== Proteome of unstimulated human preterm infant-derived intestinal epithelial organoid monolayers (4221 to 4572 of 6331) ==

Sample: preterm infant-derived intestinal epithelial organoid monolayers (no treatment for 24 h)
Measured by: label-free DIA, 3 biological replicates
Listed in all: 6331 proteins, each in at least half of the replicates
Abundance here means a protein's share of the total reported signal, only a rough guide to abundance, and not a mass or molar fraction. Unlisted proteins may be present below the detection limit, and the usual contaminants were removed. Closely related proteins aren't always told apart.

rank	gene	accession	description	amount (ppm)
4221	PTP4A2	Q12974	Protein tyrosine phosphatase type IVA 2	8.5
4222	BNIP3L	O60238	BCL2/adenovirus E1B 19 kDa protein-interacting protein 3-like	8.5
4223	LRATD1	Q96KN4	Protein LRATD1	8.5
4224	CWC15	Q9P013	Spliceosome-associated protein CWC15 homolog	8.5
4225	DOLPP1	Q86YN1	Dolichyldiphosphatase 1	8.5
4226	SRPK2	P78362	SRSF protein kinase 2	8.5
4227	SNX14	Q9Y5W7	Sorting nexin-14	8.5
4228	CCDC43	Q96MW1	Coiled-coil domain-containing protein 43	8.5
4229	STK11	Q15831	Serine/threonine-protein kinase STK11	8.5
4230	STAT2	P52630	Signal transducer and activator of transcription 2	8.5
4231	ENTPD2	Q9Y5L3	Ectonucleoside triphosphate diphosphohydrolase 2	8.5
4232	WDR20	Q8TBZ3	WD repeat-containing protein 20	8.5
4233	SPPL2A	Q8TCT8	Signal peptide peptidase-like 2A	8.5
4234	MON1B	Q7L1V2	Vacuolar fusion protein MON1 homolog B	8.5
4235	GTF2E1	P29083	General transcription factor IIE subunit 1	8.5
4236	STK10	O94804	Serine/threonine-protein kinase 10	8.5
4237	MSRA	Q9UJ68	Mitochondrial peptide methionine sulfoxide reductase	8.5
4238	COMMD3	Q9UBI1	COMM domain-containing protein 3	8.5
4239	PPP4R2	Q9NY27	Serine/threonine-protein phosphatase 4 regulatory subunit 2	8.4
4240	FAM117B	Q6P1L5	Protein FAM117B	8.4
4241	STAMBPL1	Q96FJ0	AMSH-like protease	8.4
4242	CFDP1	Q9UEE9	Craniofacial development protein 1	8.4
4243	HEATR5A	Q86XA9	HEAT repeat-containing protein 5A	8.4
4244	CLEC16A	Q2KHT3	Protein CLEC16A	8.4
4245	CUL4A	Q13619	Cullin-4A	8.4
4246	KDM4B	O94953	Lysine-specific demethylase 4B	8.4
4247	RIT1	Q92963	GTP-binding protein Rit1	8.4
4248	DNAJC7	Q99615	DnaJ homolog subfamily C member 7	8.4
4249	ENPP1	P22413	Ectonucleotide pyrophosphatase/phosphodiesterase family member 1	8.4
4250	IL18	Q14116	Interleukin-18	8.4
4251	NOL4L	Q96MY1	Nucleolar protein 4-like	8.4
4252	PHIP	Q8WWQ0	PH-interacting protein	8.4
4253	MALT1	Q9UDY8	Mucosa-associated lymphoid tissue lymphoma translocation protein 1	8.4
4254	UXT	Q9UBK9	Protein UXT	8.4
4255	MTPAP	Q9NVV4	Poly(A) RNA polymerase, mitochondrial	8.3
4256	NFKBIE	O00221	NF-kappa-B inhibitor epsilon	8.3
4257	ARHGAP8	P85298	Rho GTPase-activating protein 8	8.3
4258	TRMT1L	Q7Z2T5	tRNA (guanine(27)-N(2))-dimethyltransferase	8.3
4259	DGUOK	Q16854	Deoxyguanosine kinase, mitochondrial	8.3
4260	NAA16	Q6N069	N-alpha-acetyltransferase 16, NatA auxiliary subunit	8.3
4261	CDC23	Q9UJX2	Cell division cycle protein 23 homolog	8.3
4262	YTHDC1	Q96MU7	YTH domain-containing protein 1	8.3
4263	SNX15	Q9NRS6	Sorting nexin-15	8.3
4264	UQCC2	Q9BRT2	Ubiquinol-cytochrome c reductase complex assembly factor 2	8.2
4265	BCL7C	Q8WUZ0	B-cell CLL/lymphoma 7 protein family member C	8.2
4266	GALNT6	Q8NCL4	Polypeptide N-acetylgalactosaminyltransferase 6	8.2
4267	GCC1	Q96CN9	GRIP and coiled-coil domain-containing protein 1	8.2
4268	TAF15	Q92804	TATA-binding protein-associated factor 2N	8.2
4269	KSR1	Q8IVT5	Kinase suppressor of Ras 1	8.2
4270	CTR9	Q6PD62	RNA polymerase-associated protein CTR9 homolog	8.2
4271	ZNFX1	Q9P2E3	NFX1-type zinc finger-containing protein 1	8.2
4272	PAM	P19021	Peptidyl-glycine alpha-amidating monooxygenase	8.2
4273	AFTPH	Q6ULP2	Aftiphilin	8.2
4274	MALRD1	Q5VYJ5	MAM and LDL-receptor class A domain-containing protein 1	8.2
4275	VARS2	Q5ST30	Valine--tRNA ligase, mitochondrial	8.2
4276	TMED8	Q6PL24	Protein TMED8	8.2
4277	SPNS1	Q9H2V7	Protein spinster homolog 1	8.2
4278	EBNA1BP2	Q99848	Probable rRNA-processing protein EBP2	8.2
4279	MTFR1	Q15390	Mitochondrial fission regulator 1	8.2
4280	H1-2	P16403	Histone H1.2	8.2
4281	SIL1	Q9H173	Nucleotide exchange factor SIL1	8.1
4282	MTARC1	Q5VT66	Mitochondrial amidoxime-reducing component 1	8.1
4283	NFATC2IP	Q8NCF5	NFATC2-interacting protein	8.1
4284	KDM5C	P41229	Lysine-specific demethylase 5C	8.1
4285	OTULIN	Q96BN8	Ubiquitin thioesterase otulin	8.1
4286	SCLY	Q96I15	Selenocysteine lyase	8.1
4287	MTNAP1	Q9BSJ5	Mitochondrial nucleoid-associated protein 1	8.1
4288	CAPN15	O75808	Calpain-15	8.1
4289	PFKFB3	Q16875	6-phosphofructo-2-kinase/fructose-2,6-bisphosphatase 3	8.1
4290	ABCC2	Q92887	ATP-binding cassette sub-family C member 2	8.1
4291	Q8N1Y9	Q8N1Y9	Putative uncharacterized protein FLJ37218	8.1
4292	TRRAP	Q9Y4A5	Transformation/transcription domain-associated protein	8.1
4293	SMIM12	Q96EX1	Small integral membrane protein 12	8.1
4294	EEPD1	Q7L9B9	Endonuclease/exonuclease/phosphatase family domain-containing protein 1	8.1
4295	EFR3A	Q14156	Protein EFR3 homolog A	8.1
4296	COMMD9	Q9P000	COMM domain-containing protein 9	8
4297	NPC1L1	Q9UHC9	NPC1-like intracellular cholesterol transporter 1	8
4298	SPATA20	Q8TB22	Spermatogenesis-associated protein 20	8
4299	NUDCD3	Q8IVD9	NudC domain-containing protein 3	8
4300	MOB3B	Q86TA1	MOB kinase activator 3B	8
4301	ICA1	Q05084	Islet cell autoantigen 1	8
4302	NAA35	Q5VZE5	N-alpha-acetyltransferase 35, NatC auxiliary subunit	8
4303	XPC	Q01831	DNA repair protein complementing XP-C cells	8
4304	CCDC93	Q567U6	Coiled-coil domain-containing protein 93	8
4305	ABCD4	O14678	Lysosomal cobalamin transporter ABCD4	8
4306	SH3D19	Q5HYK7	SH3 domain-containing protein 19	8
4307	DSN1	Q9H410	Kinetochore-associated protein DSN1 homolog	7.9
4308	GOLM2	Q6P4E1	Protein GOLM2	7.9
4309	SULT2B1	O00204	Sulfotransferase 2B1	7.9
4310	GBP3	Q9H0R5	Guanylate-binding protein 3	7.9
4311	MRPS18C	Q9Y3D5	Small ribosomal subunit protein bS18m	7.9
4312	BCAR3	O75815	Breast cancer anti-estrogen resistance protein 3	7.9
4313	PI4K2B	Q8TCG2	Phosphatidylinositol 4-kinase type 2-beta	7.9
4314	TMA7	Q9Y2S6	Translation machinery-associated protein 7	7.9
4315	MAP1LC3B2/MAP1LC3B	A6NCE7	Microtubule-associated protein 1 light chain 3 beta 2	7.9
4316	ATP8A1	Q9Y2Q0	Phospholipid-transporting ATPase IA	7.9
4317	BECN1	Q14457	Beclin-1	7.9
4318	MBOAT1	Q6ZNC8	Membrane-bound glycerophospholipid O-acyltransferase 1	7.9
4319	HSPBP1	Q9NZL4	Hsp70-binding protein 1	7.8
4320	RABGAP1	Q9Y3P9	Rab GTPase-activating protein 1	7.8
4321	IRF2BP2	Q7Z5L9	Interferon regulatory factor 2-binding protein 2	7.8
4322	PARS2	Q7L3T8	Probable proline--tRNA ligase, mitochondrial	7.8
4323	ARHGEF35/ARHGEF5	A5YM69	Rho guanine nucleotide exchange factor 35	7.8
4324	BLOC1S4	Q9NUP1	Biogenesis of lysosome-related organelles complex 1 subunit 4	7.8
4325	MAGED2	Q9UNF1	Melanoma-associated antigen D2	7.8
4326	TOMM34	Q15785	Mitochondrial import receptor subunit TOM34	7.8
4327	RNF114	Q9Y508	E3 ubiquitin-protein ligase RNF114	7.8
4328	RAB2B	Q8WUD1	Ras-related protein Rab-2B	7.8
4329	QTRT2	Q9H974	Queuine tRNA-ribosyltransferase accessory subunit 2	7.8
4330	FCRLA	Q7L513	Fc receptor-like A	7.8
4331	OR6N2	Q8NGY6	Olfactory receptor 6N2	7.8
4332	ATG2A	Q2TAZ0	Autophagy-related protein 2 homolog A	7.8
4333	REL	Q04864	Proto-oncogene c-Rel	7.8
4334	MADD	Q8WXG6	MAP kinase-activating death domain protein	7.8
4335	TMEM53	Q6P2H8	Transmembrane protein 53	7.7
4336	PDCL3	Q9H2J4	Phosducin-like protein 3	7.7
4337	SLC25A23	Q9BV35	Mitochondrial adenyl nucleotide antiporter SLC25A23	7.7
4338	NOLC1	Q14978	Nucleolar and coiled-body phosphoprotein 1	7.7
4339	PSMG3	Q9BT73	Proteasome assembly chaperone 3	7.7
4340	DBN1	Q16643	Drebrin	7.7
4341	OXR1	Q8N573	Oxidation resistance protein 1	7.7
4342	DEGS1	O15121	Sphingolipid delta(4)-desaturase DES1	7.7
4343	FAM83F	Q8NEG4	Protein FAM83F	7.7
4344	CYB5R2	Q6BCY4	NADH-cytochrome b5 reductase 2	7.7
4345	ZC3H18	Q86VM9	Zinc finger CCCH domain-containing protein 18	7.7
4346	TAB1	Q15750	TGF-beta-activated kinase 1 and MAP3K7-binding protein 1	7.7
4347	KDM3A	Q9Y4C1	Lysine-specific demethylase 3A	7.7
4348	SMG9	Q9H0W8	Nonsense-mediated mRNA decay factor SMG9	7.7
4349	UBL3	O95164	Ubiquitin-like protein 3	7.7
4350	ZNF638	Q14966	Zinc finger protein 638	7.7
4351	CD276	Q5ZPR3	CD276 antigen	7.7
4352	GPAT4	Q86UL3	Glycerol-3-phosphate acyltransferase 4	7.7
4353	LRRC8A	Q8IWT6	Volume-regulated anion channel subunit LRRC8A	7.7
4354	VPS37A	Q8NEZ2	Vacuolar protein sorting-associated protein 37A	7.6
4355	PEX12	O00623	Peroxisome assembly protein 12	7.6
4356	ISG15	P05161	Ubiquitin-like protein ISG15	7.6
4357	RNF5	Q99942	E3 ubiquitin-protein ligase RNF5	7.6
4358	GATB	O75879	Glutamyl-tRNA(Gln) amidotransferase subunit B, mitochondrial	7.6
4359	RC3H2	Q9HBD1	Roquin-2	7.6
4360	TBCE	Q15813	Tubulin-specific chaperone E	7.6
4361	NELFB	Q8WX92	Negative elongation factor B	7.6
4362	FASTKD2	Q9NYY8	FAST kinase domain-containing protein 2, mitochondrial	7.6
4363	RBM12B	Q8IXT5	RNA-binding protein 12B	7.6
4364	BCR	P11274	Breakpoint cluster region protein	7.6
4365	CHCHD6	Q9BRQ6	MICOS complex subunit MIC25	7.6
4366	SCRN3	Q0VDG4	Secernin-3	7.6
4367	CTDSP1	Q9GZU7	Carboxy-terminal domain RNA polymerase II polypeptide A small phosphatase 1	7.6
4368	TCF7L2	Q9NQB0	Transcription factor 7-like 2	7.6
4369	TBCC	Q15814	Tubulin-specific chaperone C	7.5
4370	ZNF622	Q969S3	Cytoplasmic 60S subunit biogenesis factor ZNF622	7.5
4371	LCOR	Q96JN0	Ligand-dependent corepressor	7.5
4372	MED8	Q96G25	Mediator of RNA polymerase II transcription subunit 8	7.5
4373	ZNF217	O75362	Zinc finger protein 217	7.5
4374	CLSTN1	O94985	Calsyntenin-1	7.5
4375	PCIF1	Q9H4Z3	mRNA (2'-O-methyladenosine-N(6)-)-methyltransferase	7.5
4376	ANKRD28	O15084	Serine/threonine-protein phosphatase 6 regulatory ankyrin repeat subunit A	7.5
4377	ZNRF2	Q8NHG8	E3 ubiquitin-protein ligase ZNRF2	7.5
4378	URI1	O94763	Unconventional prefoldin RPB5 interactor 1	7.5
4379	PAF1	Q8N7H5	RNA polymerase II-associated factor 1 homolog	7.5
4380	PHLDA2	Q53GA4	Pleckstrin homology-like domain family A member 2	7.5
4381	ARHGAP32	A7KAX9	Rho GTPase-activating protein 32	7.5
4382	STARD5	Q9NSY2	StAR-related lipid transfer protein 5	7.5
4383	DAGLB	Q8NCG7	Diacylglycerol lipase-beta	7.5
4384	NOP2	P46087	28S rRNA (cytosine(4447)-C(5))-methyltransferase	7.5
4385	MSH2	P43246	DNA mismatch repair protein Msh2	7.5
4386	COPS7A	Q9UBW8	COP9 signalosome complex subunit 7a	7.5
4387	JAK1	P23458	Tyrosine-protein kinase JAK1	7.5
4388	PALS1	Q8N3R9	Protein PALS1	7.5
4389	ATG4B	Q9Y4P1	Cysteine protease ATG4B	7.5
4390	NDUFA3	O95167	NADH dehydrogenase [ubiquinone] 1 alpha subcomplex subunit 3	7.5
4391	BCAS1	O75363	Breast carcinoma-amplified sequence 1	7.4
4392	SAP30BP	Q9UHR5	SAP30-binding protein	7.4
4393	MEST	Q5EB52	Mesoderm-specific transcript homolog protein	7.4
4394	PPP2R5B	Q15173	Serine/threonine-protein phosphatase 2A 56 kDa regulatory subunit beta isoform	7.4
4395	RAB43	Q86YS6	Ras-related protein Rab-43	7.4
4396	ADAM17	P78536	Disintegrin and metalloproteinase domain-containing protein 17	7.4
4397	PRPS1	P60891	Ribose-phosphate pyrophosphokinase 1	7.4
4398	PALS2	Q9NZW5	Protein PALS2	7.4
4399	SAG	P10523	S-arrestin	7.4
4400	TRIQK	Q629K1	Triple QxxK/R motif-containing protein	7.4
4401	UBR2	Q8IWV8	E3 ubiquitin-protein ligase UBR2	7.4
4402	PLEKHG6	Q3KR16	Pleckstrin homology domain-containing family G member 6	7.4
4403	TCF25	Q9BQ70	Ribosome quality control complex subunit TCF25	7.4
4404	MLST8	Q9BVC4	Target of rapamycin complex subunit LST8	7.4
4405	PJA2	O43164	E3 ubiquitin-protein ligase Praja-2	7.4
4406	TMEM223	A0PJW6	Transmembrane protein 223	7.4
4407	DICER1	Q9UPY3	Endoribonuclease Dicer	7.4
4408	GTF3C5	Q9Y5Q8	General transcription factor 3C polypeptide 5	7.4
4409	PFDN5	Q99471	Prefoldin subunit 5	7.4
4410	GSPT2	Q8IYD1	Eukaryotic peptide chain release factor GTP-binding subunit ERF3B	7.4
4411	ATP13A2	Q9NQ11	Polyamine-transporting ATPase 13A2	7.3
4412	B3GNT8	Q7Z7M8	UDP-GlcNAc:betaGal beta-1,3-N-acetylglucosaminyltransferase 8	7.3
4413	GJB1	P08034	Gap junction beta-1 protein	7.3
4414	CIC	Q96RK0	Protein capicua homolog	7.3
4415	NIP7	Q9Y221	60S ribosome subunit biogenesis protein NIP7 homolog	7.3
4416	ETNK1	Q9HBU6	Ethanolamine kinase 1	7.3
4417	AKAP9	Q99996	A-kinase anchor protein 9	7.3
4418	C17orf75	Q9HAS0	Protein Njmu-R1	7.3
4419	PPP2R1B	P30154	Serine/threonine-protein phosphatase 2A 65 kDa regulatory subunit A beta isoform	7.3
4420	EPHX4	Q8IUS5	Epoxide hydrolase 4	7.3
4421	PHRF1	Q9P1Y6	PHD and RING finger domain-containing protein 1	7.3
4422	NHEJ1	Q9H9Q4	Non-homologous end-joining factor 1	7.3
4423	CCZ1B/CCZ1	P86790	Vacuolar fusion protein CCZ1 homolog B	7.3
4424	DIAPH2	O60879	Protein diaphanous homolog 2	7.3
4425	PPP1R12C	Q9BZL4	Protein phosphatase 1 regulatory subunit 12C	7.3
4426	CAMKK2	Q96RR4	Calcium/calmodulin-dependent protein kinase kinase 2	7.3
4427	WDR81	Q562E7	WD repeat-containing protein 81	7.3
4428	PNPLA8	Q9NP80	Calcium-independent phospholipase A2-gamma	7.2
4429	OSGEP	Q9NPF4	tRNA N6-adenosine threonylcarbamoyltransferase	7.2
4430	ASAP1	Q9ULH1	Arf-GAP with SH3 domain, ANK repeat and PH domain-containing protein 1	7.2
4431	COBL	O75128	Protein cordon-bleu	7.2
4432	ARIH1	Q9Y4X5	E3 ubiquitin-protein ligase ARIH1	7.2
4433	PLEKHA5	Q9HAU0	Pleckstrin homology domain-containing family A member 5	7.2
4434	SYNE2	Q8WXH0	Nesprin-2	7.2
4435	DCTN5	Q9BTE1	Dynactin subunit 5	7.2
4436	UBXN7	O94888	UBX domain-containing protein 7	7.2
4437	UBP1	Q9NZI7	Upstream-binding protein 1	7.2
4438	ASPSCR1	Q9BZE9	Tether containing UBX domain for GLUT4	7.2
4439	KIF7	Q2M1P5	Kinesin-like protein KIF7	7.2
4440	ILKAP	Q9H0C8	Integrin-linked kinase-associated serine/threonine phosphatase 2C	7.2
4441	SLC25A16	P16260	Solute carrier family 25 member 16	7.2
4442	GNPDA2	Q8TDQ7	Glucosamine-6-phosphate deaminase 2	7.2
4443	CBFB	Q13951	Core-binding factor subunit beta	7.2
4444	FOXO3	O43524	Forkhead box protein O3	7.2
4445	MTX3	Q5HYI7	Metaxin-3	7.2
4446	TBC1D17	Q9HA65	TBC1 domain family member 17	7.2
4447	DNASE2	O00115	Deoxyribonuclease-2-alpha	7.2
4448	USP19	O94966	Ubiquitin carboxyl-terminal hydrolase 19	7.2
4449	IFT27	Q9BW83	Intraflagellar transport protein 27 homolog	7.2
4450	CCDC124	Q96CT7	Coiled-coil domain-containing protein 124	7.2
4451	AKAP8L	Q9ULX6	A-kinase anchor protein 8-like	7.2
4452	KIFAP3	Q92845	Kinesin-associated protein 3	7.2
4453	DTX3L	Q8TDB6	E3 ubiquitin-protein ligase DTX3L	7.2
4454	TRIM15	Q9C019	E3 ubiquitin-protein ligase TRIM15	7.2
4455	STAM2	O75886	Signal transducing adapter molecule 2	7.1
4456	DPY19L1	Q2PZI1	Protein C-mannosyl-transferase DPY19L1	7.1
4457	SGSM3	Q96HU1	Small G protein signaling modulator 3	7.1
4458	MAP4K3	Q8IVH8	Mitogen-activated protein kinase kinase kinase kinase 3	7.1
4459	RPRD2	Q5VT52	Regulation of nuclear pre-mRNA domain-containing protein 2	7.1
4460	PNKP	Q96T60	Bifunctional polynucleotide phosphatase/kinase	7.1
4461	SULT1A2	P50226	Sulfotransferase 1A2	7.1
4462	GPKOW	Q92917	G-patch domain and KOW motifs-containing protein	7.1
4463	LRWD1	Q9UFC0	Leucine-rich repeat and WD repeat-containing protein 1	7.1
4464	MT-CO1	P00395	Cytochrome c oxidase subunit 1	7.1
4465	SCYL3	Q8IZE3	Protein-associating with the carboxyl-terminal domain of ezrin	7.1
4466	LGALS2	P05162	Galectin-2	7.1
4467	ANKRD26	Q9UPS8	Ankyrin repeat domain-containing protein 26	7.1
4468	HMGN4	O00479	High mobility group nucleosome-binding domain-containing protein 4	7.1
4469	NT5DC2	Q9H857	5'-nucleotidase domain-containing protein 2	7.1
4470	DAB2IP	Q5VWQ8	Disabled homolog 2-interacting protein	7.1
4471	OARD1	Q9Y530	ADP-ribose glycohydrolase OARD1	7.1
4472	CDK18	Q07002	Cyclin-dependent kinase 18	7.1
4473	FGFR1OP2	Q9NVK5	FGFR1 oncogene partner 2	7.1
4474	APOL1	O14791	Apolipoprotein L1	7.1
4475	FMR1	Q06787	Fragile X messenger ribonucleoprotein 1	7.1
4476	RAB11FIP3	O75154	Rab11 family-interacting protein 3	7.1
4477	SIN3A	Q96ST3	Paired amphipathic helix protein Sin3a	7.1
4478	NFYC	Q13952	Nuclear transcription factor Y subunit gamma	7.1
4479	HIGD2A	Q9BW72	HIG1 domain family member 2A, mitochondrial	7
4480	PPIP5K2	O43314	Inositol hexakisphosphate and diphosphoinositol-pentakisphosphate kinase 2	7
4481	GRTP1	Q5TC63	Growth hormone-regulated TBC protein 1	7
4482	HK1	P19367	Hexokinase-1	7
4483	TP53RK	Q96S44	EKC/KEOPS complex subunit TP53RK	7
4484	GPR180	Q86V85	Integral membrane protein GPR180	7
4485	NCOR1	O75376	Nuclear receptor corepressor 1	7
4486	TUT7	Q5VYS8	Terminal uridylyltransferase 7	7
4487	ARIH2	O95376	E3 ubiquitin-protein ligase ARIH2	7
4488	COIL	P38432	Coilin	7
4489	PEA15	Q15121	Astrocytic phosphoprotein PEA-15	7
4490	DNAJB9	Q9UBS3	DnaJ homolog subfamily B member 9	7
4491	ZMYND8	Q9ULU4	MYND-type zinc finger-containing chromatin reader ZMYND8	7
4492	PPOX	P50336	Protoporphyrinogen oxidase	7
4493	FAM136A	Q96C01	Protein FAM136A	7
4494	IFNGR1	P15260	Interferon gamma receptor 1	7
4495	RNASEL	Q05823	2-5A-dependent ribonuclease	7
4496	SLC25A36	Q96CQ1	Solute carrier family 25 member 36	7
4497	GPR107	Q5VW38	Protein GPR107	6.9
4498	STK3	Q13188	Serine/threonine-protein kinase 3	6.9
4499	THG1L	Q9NWX6	Probable tRNA(His) guanylyltransferase	6.9
4500	LMBRD2	Q68DH5	G-protein coupled receptor-associated protein LMBRD2	6.9
4501	GGACT	Q9BVM4	Gamma-glutamylaminecyclotransferase	6.9
4502	ALS2	Q96Q42	Alsin	6.9
4503	IRAK4	Q9NWZ3	Interleukin-1 receptor-associated kinase 4	6.9
4504	VPS50	Q96JG6	Syndetin	6.9
4505	ITPKC	Q96DU7	Inositol-trisphosphate 3-kinase C	6.9
4506	SMG1	Q96Q15	Serine/threonine-protein kinase SMG1	6.9
4507	DUSP23	Q9BVJ7	Dual specificity protein phosphatase 23	6.9
4508	PLA2G4A	P47712	Cytosolic phospholipase A2	6.9
4509	TOMM20	Q15388	Mitochondrial import receptor subunit TOM20 homolog	6.9
4510	VWA8	A3KMH1	von Willebrand factor A domain-containing protein 8	6.9
4511	TMCC3	Q9ULS5	Transmembrane and coiled-coil domain protein 3	6.9
4512	TUBGCP3	Q96CW5	Gamma-tubulin complex component 3	6.9
4513	GABPA	Q06546	GA-binding protein alpha chain	6.9
4514	TMEM102	Q8N9M5	Transmembrane protein 102	6.9
4515	TMEM168	Q9H0V1	Transmembrane protein 168	6.8
4516	LUC7L	Q9NQ29	Putative RNA-binding protein Luc7-like 1	6.8
4517	BICDL2	A1A5D9	BICD family-like cargo adapter 2	6.8
4518	WTAP	Q15007	Pre-mRNA-splicing regulator WTAP	6.8
4519	COMMD4	Q9H0A8	COMM domain-containing protein 4	6.8
4520	CCDC28A	Q8IWP9	Coiled-coil domain-containing protein 28A	6.8
4521	SLC44A3	Q8N4M1	Choline transporter-like protein 3	6.8
4522	BLOC1S5	Q8TDH9	Biogenesis of lysosome-related organelles complex 1 subunit 5	6.8
4523	KLF4	O43474	Krueppel-like factor 4	6.8
4524	FAM3A	P98173	Protein FAM3A	6.8
4525	PDE4DIP	Q5VU43	Myomegalin	6.8
4526	SMAD4	Q13485	Mothers against decapentaplegic homolog 4	6.8
4527	NAA20	P61599	N-alpha-acetyltransferase 20	6.8
4528	UPF3B	Q9BZI7	Regulator of nonsense transcripts 3B	6.8
4529	UNC13D	Q70J99	Protein unc-13 homolog D	6.8
4530	MLF2	Q15773	Myeloid leukemia factor 2	6.7
4531	KIF1C	O43896	Kinesin-like protein KIF1C	6.7
4532	ZNF800	Q2TB10	Zinc finger protein 800	6.7
4533	SMNDC1	O75940	Survival of motor neuron-related-splicing factor 30	6.7
4534	HSD3B7	Q9H2F3	3 beta-hydroxysteroid dehydrogenase type 7	6.7
4535	CLASP1	Q7Z460	CLIP-associating protein 1	6.7
4536	ZC3HC1	Q86WB0	Zinc finger C3HC-type protein 1	6.7
4537	RNF121	Q9H920	E3 ubiquitin ligase RNF121	6.7
4538	NLRX1	Q86UT6	NLR family member X1	6.7
4539	TPRKB	Q9Y3C4	EKC/KEOPS complex subunit TPRKB	6.7
4540	ARL6IP4	Q66PJ3	ADP-ribosylation factor-like protein 6-interacting protein 4	6.7
4541	CD2BP2	O95400	CD2 antigen cytoplasmic tail-binding protein 2	6.7
4542	ANTXR2	P58335	Anthrax toxin receptor 2	6.7
4543	NF1	P21359	Neurofibromin	6.7
4544	DNAJB2	P25686	DnaJ homolog subfamily B member 2	6.7
4545	CD44	P16070	CD44 antigen	6.7
4546	SUPT4H1	P63272	Transcription elongation factor SPT4	6.7
4547	GOLGA1	Q92805	Golgin subfamily A member 1	6.7
4548	PHKG2	P15735	Phosphorylase b kinase gamma catalytic chain, liver/testis isoform	6.7
4549	F3	P13726	Tissue factor	6.7
4550	HECTD1	Q9ULT8	E3 ubiquitin-protein ligase HECTD1	6.6
4551	DMXL1	Q9Y485	DmX-like protein 1	6.6
4552	ZDHHC13	Q8IUH4	Palmitoyltransferase ZDHHC13	6.6
4553	SCOC	Q9UIL1	Short coiled-coil protein	6.6
4554	SSU72	Q9NP77	RNA polymerase II subunit A C-terminal domain phosphatase SSU72	6.6
4555	TMEM160	Q9NX00	Transmembrane protein 160	6.6
4556	ATP2B2	Q01814	Plasma membrane calcium-transporting ATPase 2	6.6
4557	RBM27	Q9P2N5	RNA-binding protein 27	6.6
4558	MCM5	P33992	DNA replication licensing factor MCM5	6.6
4559	HABP4	Q5JVS0	Intracellular hyaluronan-binding protein 4	6.6
4560	SLC12A2	P55011	Solute carrier family 12 member 2	6.6
4561	LRRC41	Q15345	Leucine-rich repeat-containing protein 41	6.6
4562	MED17	Q9NVC6	Mediator of RNA polymerase II transcription subunit 17	6.6
4563	CNNM3	Q8NE01	Metal transporter CNNM3	6.6
4564	OTUD7B	Q6GQQ9	OTU domain-containing protein 7B	6.6
4565	TPRG1L	Q5T0D9	Tumor protein p63-regulated gene 1-like protein	6.6
4566	POLR2L	P62875	DNA-directed RNA polymerases I, II, and III subunit RPABC5	6.5
4567	ATP2A3	Q93084	Sarcoplasmic/endoplasmic reticulum calcium ATPase 3	6.5
4568	ABTB2	Q8N961	Ankyrin repeat and BTB/POZ domain-containing protein 2	6.5
4569	VMA12	Q8N511	Vacuolar ATPase assembly protein VMA12	6.5
4570	PTPRJ	Q12913	Receptor-type tyrosine-protein phosphatase eta	6.5
4571	KTI12	Q96EK9	Protein KTI12 homolog	6.5
4572	BLOC1S6	Q9UL45	Biogenesis of lysosome-related organelles complex 1 subunit 6	6.5